# H16_A3718 (Probable extra-cytoplasmic solute receptor,putative component of transport system, tripartite tricarboxylate transport (TTT) family) in Cupriavidus necator

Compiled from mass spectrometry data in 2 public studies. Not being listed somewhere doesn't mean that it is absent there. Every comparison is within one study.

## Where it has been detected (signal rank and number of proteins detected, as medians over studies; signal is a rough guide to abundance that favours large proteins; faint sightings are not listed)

* cultured cells: no. 98 of 3100 (2 studies, 29 to 170)

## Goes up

* Cupriavidus necator H16 strain 2071 autotrophic cultures | 5% CO2 vs 0.05% CO2 | 2× (n=3)

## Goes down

* Cupriavidus necator H16 cells from substrate-limited chemostats | dilution rate 0.25 per h vs 0.05 per h, both formate-limited | 2.7× (n=4)